Title: Proteins of early stolons regenerating from injury-induced cysts of the hydrozoan Turritopsis sp. [1-213 of 427]

Turritopsis is a hydrozoan that can revert to an earlier life stage. After mechanical injury its tissue forms a cyst, which then grows stolons, the creeping tubes from which a new polyp colony arises. Whole early stolons were digested and analysed by label-free LC-MS/MS. Protein names come from homologs in Hydra, human and other species, because no Turritopsis reference proteome was used.

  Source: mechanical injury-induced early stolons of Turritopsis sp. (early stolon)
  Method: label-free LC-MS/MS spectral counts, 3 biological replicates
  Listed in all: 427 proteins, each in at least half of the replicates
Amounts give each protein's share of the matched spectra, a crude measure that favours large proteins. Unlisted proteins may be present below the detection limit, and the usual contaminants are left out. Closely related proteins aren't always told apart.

  LOC100206987 – Actin, non-muscle 6.2-like from Hydra vulgaris | 6.6%
  TUBB4B – Tubulin beta-4B chain from Homo sapiens | 3.9%
  HIST1H4A – Histone H4 from Hydra vulgaris | 2.7%
  HIST1H2BL – Histone H2B from Hydra vulgaris | 2%
  LOC136086702 – Heat shock protein HSP 90-alpha-like from Hydra vulgaris | 1.9%
  TUBA1C – Tubulin alpha-1C chain from Homo sapiens | 1.8%
  ATP5B – ATP synthase subunit beta from Hydra vulgaris | 1.7%
  HSPA5 – Endoplasmic reticulum chaperone BIP from Hydra vulgaris | 1.4%
  UBA52 – Ubiquitin-ribosomal protein eL40 fusion protein from Homo sapiens | 1.4%
  CLTC – Clathrin heavy chain from Hydra vulgaris | 1.1%
  ATP5A1 – ATP synthase subunit alpha from Hydra vulgaris | 1.1%
  RAB1A – Ras-related protein Rab-1A from Hydra vulgaris | 1.1%
  RPS3 – 40S ribosomal protein S3 from Hydra vulgaris | 0.97%
  HSPA8 – Heat shock cognate 71 kDa protein from Homo sapiens | 0.96%
  LOC100207631 – Myosin-10 from Hydra vulgaris | 0.93%
  MYH6 – Myosin-6 from Hydra vulgaris | 0.86%
  EEF1A1 – Elongation factor 1-alpha 1 from Homo sapiens | 0.81%
  LOC100203841 – Adenosylhomocysteinase from Hydra vulgaris | 0.76%
  LOC136080775 – Sodium/potassium-transporting ATPase subunit alpha from Hydra vulgaris | 0.7%
  RAB2A – Ras-related protein Rab-2A from Hydra vulgaris | 0.7%
  VCP – vesicle-fusing ATPase from Hydra vulgaris | 0.68%
  ARF1 – ADP-ribosylation factor from Hydra vulgaris | 0.65%
  RPS5 – 40S ribosomal protein S5 from Hydra vulgaris | 0.64%
  EGW08_016007 – ADP/ATP translocase from Elysia chlorotica | 0.63%
  TUBA3C – Tubulin alpha-3C chain from Homo sapiens | 0.61%
  HSPD1 – 60 kDa heat shock protein,mitochondrial from Hydra vulgaris | 0.61%
  LOC100202475 – Ras-related protein Rab-7a isoform X2 from Hydra vulgaris | 0.6%
  LOC100203010 – Calreticulin from Hydra vulgaris | 0.58%
  LOC100208095 – Large ribosomal subunit protein uL30 isoform X2 from Hydra vulgaris | 0.5%
  EEF2 – Elongation factor 2 from Hydra vulgaris | 0.49%
  RACK1 – Small ribosomal subunit protein RACK1 from Hydra vulgaris | 0.48%
  LOC100214022 – Calmodulin-A from Hydra vulgaris | 0.47%
  LOC100205111 – Polyadenylate-binding protein 4-like from Hydra vulgaris | 0.46%
  HSP90B1 – Endoplasmin from Hydra vulgaris | 0.46%
  LOC100206373 – Filamin-B isoform X1 from Hydra vulgaris | 0.45%
  ATP6V1B2 – Vacuolar proton pump subunit B from Hydra vulgaris | 0.45%
  RPS28 – Small ribosomal subunit protein eS28 from Hydra vulgaris | 0.44%
  RPS18 – Small ribosomal subunit protein uS13 from Hydra vulgaris | 0.42%
  LOC100202353 – Uncharacterized protein LOC100202353 isoform X3 from Hydra vulgaris | 0.41%
  RPL8 – Large ribosomal subunit protein uL2 from Hydra vulgaris | 0.41%
  RPS13 – Small ribosomal subunit protein uS15 from Hydra vulgaris | 0.39%
  RHOA – Transforming protein RhoA from Homo sapiens | 0.39%
  RAP1B – small monomeric GTPase from Hydra vulgaris | 0.37%
  RPSA – Small ribosomal subunit protein uS2 from Hydra vulgaris | 0.36%
  LOC100204484 – Myosin regulatory light chain 12B from Hydra vulgaris | 0.36%
  RPS16 – Small ribosomal subunit protein uS9 from Hydra vulgaris | 0.36%
  HPCAL1 – Hippocalcin-like protein 1 from Hydra vulgaris | 0.35%
  LOC100212336 – 14-3-3 protein B from Hydra vulgaris | 0.35%
  CDC42 – Cell division control protein 42 homolog from Hydra vulgaris | 0.34%
  atpD – ATP synthase subunit beta from Vibrio campbellii | 0.34%
  CAPN9 – Calpain-9 from Hydra vulgaris | 0.33%
  rpsA – 30S ribosomal protein S1 from Vibrio campbellii | 0.33%
  BHMT – Betaine--homocysteine S-methyltransferase 1 from Homo sapiens | 0.32%
  ATP6V1A – V-type proton ATPase catalytic subunit A from Homo sapiens | 0.32%
  EIF4A2 – RNA helicase from Hydra vulgaris | 0.32%
  PPP2CB – Serine/threonine-protein phosphatase from Hydra vulgaris | 0.32%, found in 2 of 3
  RPL19 – Ribosomal protein L19 from Hydra vulgaris | 0.32%
  LOC100203942 – Ras-related protein Rab-14 from Hydra vulgaris | 0.32%, found in 2 of 3
  IDH2 – isocitrate dehydrogenase (NADP(+)) from Hydra vulgaris | 0.31%
  fusA_1 – Elongation factor G from Vibrio cholerae | 0.31%
  ACTN1 – Alpha-actinin from Hydra vulgaris | 0.31%
  DDX3X – RNA helicase from Hydra vulgaris | 0.31%
  ACTR3 – Actin-related protein 3 from Hydra vulgaris | 0.31%
  LOC100207482 – Talin-2 isoform X5 from Hydra vulgaris | 0.31%
  rpsD – 30S ribosomal protein S4 from Vibrio campbellii | 0.3%
  RPL10 – 60S ribosomal protein L10 from Hydra vulgaris | 0.3%
  REH74_006370 – TonB-dependent receptor from Vibrio campbellii | 0.3%
  REH74_009700 – Lpp/OprI family alanine-zipper lipoprotein from Vibrio campbellii | 0.29%
  rplA – 50S ribosomal protein L1 from Vibrio campbellii | 0.28%
  NME2 – Nucleoside diphosphate kinase from Hydra vulgaris | 0.28%
  P4HB – Protein disulfide-isomerase from Homo sapiens | 0.28%
  LOC100200475 – Protein transport protein Sec61 subunit alpha from Hydra vulgaris | 0.28%
  PHB2 – Prohibitin from Hydra vulgaris | 0.28%
  MAP1LC3C – Microtubule-associated proteins 1A/1B light chain 3C from Hydra vulgaris | 0.28%
  DDX39B – RNA helicase from Hydra vulgaris | 0.27%
  HSPA9 – Stress-70 protein, mitochondrial from Hydra vulgaris | 0.27%
  rplB – 50S ribosomal protein L2 from Vibrio campbellii | 0.27%
  rpoC – DNA-directed RNA polymerase subunit beta' from Vibrio campbellii | 0.26%, found in 2 of 3
  rplF – 50S ribosomal protein L6 from Vibrio campbellii | 0.26%
  LOC100199310 – Flotillin-2 isoform X2 from Hydra vulgaris | 0.26%
  RPS4X – 40S ribosomal protein S4 from Hydra vulgaris | 0.26%
  LOC100207702 – proton-translocating NAD(P)(+) transhydrogenase from Hydra vulgaris | 0.26%
  RPS23 – Small ribosomal subunit protein uS12 from Hydra vulgaris | 0.25%
  rpsC – 30S ribosomal protein S3 from Vibrio campbellii | 0.25%
  GLUD1 – Glutamate dehydrogenase from Hydra vulgaris | 0.25%
  ACTR2 – Actin-related protein 2 from Hydra vulgaris | 0.25%
  rplI – 50S ribosomal protein L9 from Vibrio campbellii | 0.25%
  LOC100203379 – Large ribosomal subunit protein uL18 from Hydra vulgaris | 0.25%
  CS – Citrate synthase from Hydra vulgaris | 0.24%
  RPL12 – Large ribosomal subunit protein uL11 from Hydra vulgaris | 0.24%
  LOC100214847 – Guanine nucleotide-binding protein G(I)/G(S)/G(T) subunit beta-1 isoform X2 from Hydra vulgaris | 0.24%
  SLC25A3 – Solute carrier family 25 member 3 from Homo sapiens | 0.24%
  rpsE – 30S ribosomal protein S5 from Vibrio campbellii | 0.24%
  PRDX4 – thioredoxin-dependent peroxiredoxin from Hydra vulgaris | 0.24%
  rpoB – DNA-directed RNA polymerase subunit beta from Vibrio campbellii | 0.23%
  RPL17 – Large ribosomal subunit protein uL22 from Hydra vulgaris | 0.23%
  EGW08_011945 – Actin-modulator from Elysia chlorotica | 0.23%
  rplD – 50S ribosomal protein L4 from Vibrio campbellii | 0.23%
  RPS17L – Small ribosomal subunit protein eS17 from Hydra vulgaris | 0.22%
  RPL9 – Large ribosomal subunit protein uL6 from Hydra vulgaris | 0.22%
  RPS14 – Small ribosomal subunit protein uS11 from Homo sapiens | 0.22%
  RPS3 – Small ribosomal subunit protein uS3 from Homo sapiens | 0.22%
  RAB11A – Ras-related protein Rab-11A from Hydra vulgaris | 0.22%
  ATP1A1 – Sodium/potassium-transporting ATPase subunit alpha-1 from Homo sapiens | 0.22%
  RPS9 – Small ribosomal subunit protein uS4 from Hydra vulgaris | 0.22%
  LOC100198918 – T-complex protein 1 subunit epsilon from Hydra vulgaris | 0.22%
  rplE – 50S ribosomal protein L5 from Vibrio campbellii | 0.21%
  MAT1A – S-adenosylmethionine synthase isoform type-1 from Homo sapiens | 0.21%
  rpsM – 30S ribosomal protein S13 from Vibrio campbellii | 0.21%
  RPL3 – Large ribosomal subunit protein uL3 from Homo sapiens | 0.21%
  RAS2 – Ras-like protein RAS2 from Hydra vulgaris | 0.21%
  COPA – Coatomer subunit alpha from Hydra vulgaris | 0.21%
  PHB – Prohibitin from Hydra vulgaris | 0.21%
  LOC100210600 – 26S proteasome regulatory subunit 10B isoform X2 from Hydra vulgaris | 0.2%
  EGW08_009737 – Heat shock protein 70 from Elysia chlorotica | 0.2%
  PRPF8 – Pre-mRNA-processing-splicing factor 8 from Hydra vulgaris | 0.2%, found in 2 of 3
  RPL7A – 60S ribosomal protein L7a from Hydra vulgaris | 0.2%
  ACT11 – Actin-11 from Arabidopsis thaliana | 0.2%
  REH74_000815 – DNA-directed RNA polymerase subunit alpha from Vibrio campbellii | 0.19%
  groL – Chaperonin GroEL from Vibrio campbellii | 0.19%
  rplM – 50S ribosomal protein L13 from Vibrio campbellii | 0.19%
  RPS15A – Small ribosomal subunit protein uS8 from Homo sapiens | 0.19%
  CALM1 – Calmodulin-1 from Homo sapiens | 0.19%
  rplC – 50S ribosomal protein L3 from Vibrio campbellii | 0.19%
  LOC100203914 – AP complex subunit beta from Hydra vulgaris | 0.19%
  SEPT9 – Septin-9 from Hydra vulgaris | 0.19%, found in 2 of 3
  EEF2 – Elongation factor 2 from Homo sapiens | 0.19%
  ATP1 – ATP synthase subunit alpha, mitochondrial from Saccharomyces cerevisiae | 0.18%
  RPS12 – 40S ribosomal protein S12 from Hydra vulgaris | 0.18%
  FLOT1 – Flotillin-1 from Hydra vulgaris | 0.18%
  rpsG – 30S ribosomal protein S7 from Vibrio campbellii | 0.17%
  rplK – 50S ribosomal protein L11 from Vibrio campbellii | 0.17%
  HSPA5 – Endoplasmic reticulum chaperone BiP from Homo sapiens | 0.17%
  EGW08_021520 – Peptidyl-prolyl cis-trans isomerase from Elysia chlorotica | 0.17%
  glnA – Glutamate--ammonia ligase from Vibrio campbellii | 0.17%, found in 2 of 3
  RPS3A – 40S ribosomal protein S3a from Hydra vulgaris | 0.17%
  rpsJ – 30S ribosomal protein S10 from Vibrio campbellii | 0.17%
  LOC100207195 – Proteasome subunit alpha type from Hydra vulgaris | 0.17%
  EGW08_008222 – vesicle-fusing ATPase from Elysia chlorotica | 0.17%
  EGW08_009329 – Calcium-transporting ATPase from Elysia chlorotica | 0.17%
  RPL13 – Large ribosomal subunit protein eL13 from Hydra vulgaris | 0.17%
  SNRPD2 – Small nuclear ribonucleoprotein Sm D2 from Hydra vulgaris | 0.16%
  EGW08_001746 – ATP synthase subunit alpha from Elysia chlorotica | 0.16%
  HB762_09520 – Bifunctional UDP-sugar hydrolase/5'-nucleotidase from Vibrio campbellii | 0.16%
  COPB2 – Coatomer subunit beta' from Hydra vulgaris | 0.16%, found in 2 of 3
  LOC100199663 – Large ribosomal subunit protein uL3 isoform X2 from Hydra vulgaris | 0.16%
  LOC136071919 – glutamine--fructose-6-phosphate transaminase (isomerizing) from Hydra vulgaris | 0.16%, found in 2 of 3
  LOC100199161 – Small ribosomal subunit protein uS10 from Hydra vulgaris | 0.16%
  REH74_007095 – Porin from Vibrio campbellii | 0.16%, found in 2 of 3
  EGW08_001689 – 40S ribosomal protein S25 from Elysia chlorotica | 0.16%
  H3-7 – Histone H3-7 from Homo sapiens | 0.16%, found in 2 of 3
  REH74_016445 – Formate dehydrogenase subunit alpha from Vibrio campbellii | 0.15%
  LOC100209638 – Nematogalectin-related from Hydra vulgaris | 0.15%
  PDIA3 – Protein disulfide-isomerase from Hydra vulgaris | 0.15%
  EGW08_006778 – Adenosylhomocysteinase from Elysia chlorotica | 0.15%
  EGW08_023087 – Elongation factor G, mitochondrial from Elysia chlorotica | 0.15%
  ETFB – Electron transfer flavoprotein subunit beta from Hydra vulgaris | 0.15%
  TUFM – Elongation factor Tu from Hydra vulgaris | 0.15%
  RAN – GTP-binding nuclear protein Ran from Homo sapiens | 0.15%
  RPL4 – 60S ribosomal protein L4 from Hydra vulgaris | 0.15%
  mdh – Malate dehydrogenase from Vibrio campbellii | 0.15%
  CCT2 – T-complex protein 1 subunit beta from Hydra vulgaris | 0.15%, found in 2 of 3
  HSDL2 – Hydroxysteroid dehydrogenase-like protein 2 from Hydra vulgaris | 0.15%, found in 2 of 3
  SNX2 – Sorting nexin-2 from Hydra vulgaris | 0.14%
  REH74_000630 – TAXI family TRAP transporter solute-binding subunit from Vibrio campbellii | 0.14%
  rplU – 50S ribosomal protein L21 from Vibrio campbellii | 0.14%
  REH74_024125 – Porin from Vibrio campbellii | 0.14%
  LOC100201630 – Aldehyde dehydrogenase, mitochondrial isoform X2 from Hydra vulgaris | 0.14%
  H2BC5 – Histone H2B type 1-D from Homo sapiens | 0.14%
  LOC100213598 – RNA helicase from Hydra vulgaris | 0.14%
  LOC100210869 – T-complex protein 1 subunit eta from Hydra vulgaris | 0.14%
  LOC100203396 – Aconitate hydratase, mitochondrial from Hydra vulgaris | 0.14%
  REH74_004750 – Flagellin from Vibrio campbellii | 0.14%
  PRDX1 – Peroxiredoxin-1 from Homo sapiens | 0.14%
  LOC100214186 – Uncharacterized protein PF3D7_1120600 isoform X9 from Hydra vulgaris | 0.14%
  LOC100214123 – Heterogeneous nuclear ribonucleoprotein Q isoform X2 from Hydra vulgaris | 0.14%
  ARPC2 – Arp2/3 complex 34 kDa subunit from Hydra vulgaris | 0.14%
  RPS27L – 40S ribosomal protein S27 from Hydra vulgaris | 0.14%
  SNRPD1 – Small nuclear ribonucleoprotein Sm D1 from Hydra vulgaris | 0.14%
  PSMB5 – Proteasome subunit beta from Hydra vulgaris | 0.14%
  PSMC2 – 26S proteasome regulatory subunit 7 from Hydra vulgaris | 0.13%, found in 2 of 3
  CCT3 – T-complex protein 1 subunit gamma from Hydra vulgaris | 0.13%, found in 2 of 3
  rpsS – 30S ribosomal protein S19 from Vibrio campbellii | 0.13%, found in 2 of 3
  SEPT6 – Septin-6 from Hydra vulgaris | 0.13%, found in 2 of 3
  pnp – Polyribonucleotide nucleotidyltransferase from Vibrio campbellii | 0.13%, found in 2 of 3
  rplQ – 50S ribosomal protein L17 from Vibrio campbellii | 0.13%, found in 2 of 3
  rpsI – 30S ribosomal protein S9 from Vibrio campbellii | 0.13%, found in 2 of 3
  LOC136071918 – Ribosomal protein L15 from Hydra vulgaris | 0.13%
  pal – Peptidoglycan-associated lipoprotein Pal from Vibrio campbellii | 0.13%
  HADHB – acetyl-CoA C-acyltransferase from Hydra vulgaris | 0.13%
  LOC100203038 – 60S acidic ribosomal protein P0 from Hydra vulgaris | 0.13%
  LOC100212510 – Succinate--CoA ligase from Hydra vulgaris | 0.13%
  LOC100197468 – F-actin-capping protein subunit beta from Hydra vulgaris | 0.13%
  crp – cAMP-activated global transcriptional regulator CRP from Vibrio campbellii | 0.13%
  rpsK – 30S ribosomal protein S11 from Vibrio campbellii | 0.13%
  RPL26 – 60S ribosomal protein L26 from Hydra vulgaris | 0.13%
  MVP – Major vault protein from Hydra vulgaris | 0.12%
  rpsR – 30S ribosomal protein S18 from Vibrio campbellii | 0.12%
  RAS1 – Ras-like protein RAS1 from Hydra vulgaris | 0.12%, found in 2 of 3
  glpK – Glycerol kinase from Vibrio campbellii | 0.12%, found in 2 of 3
  LOC100210215 – Succinate dehydrogenase [ubiquinone] flavoprotein subunit, mitochondrial from Hydra vulgaris | 0.12%, found in 2 of 3
  GNB4 – Guanine nucleotide-binding protein subunit beta-4 from Homo sapiens | 0.12%, found in 2 of 3
  EGW08_015954 – Histidine kinase/HSP90-like ATPase domain-containing protein from Elysia chlorotica | 0.12%
  HSP70-3 – Heat shock 70 kDa protein 3 from Arabidopsis thaliana | 0.12%
  H2AFZ – Histone H2A from Hydra vulgaris | 0.12%
  RPL34 – Large ribosomal subunit protein eL34 from Homo sapiens | 0.12%
  RPN2 – Dolichyl-diphosphooligosaccharide--protein glycosyltransferase subunit 2 from Hydra vulgaris | 0.12%
  LOC100209995 – Serine/arginine-rich splicing factor 6 isoform X2 from Hydra vulgaris | 0.11%
  DDX6 – RNA helicase from Hydra vulgaris | 0.11%
  TCP1 – T-complex protein 1 subunit alpha from Homo sapiens | 0.11%
  LOC100212260 – Serine/arginine-rich splicing factor 5 isoform X2 from Hydra vulgaris | 0.11%
  lpdA – Dihydrolipoyl dehydrogenase from Vibrio campbellii | 0.11%
  LOC100206675 – Ras-related C3 botulinum toxin substrate 1 isoform X2 from Hydra vulgaris | 0.11%

Actin and tubulins lead the list, with histones, chaperones, translation factors, ribosomal proteins and non-muscle myosin close behind. Values are each protein's share of all spectral counts, not absolute amounts. A nematogalectin-related protein, a component of cnidarian stinging capsules, is also detected.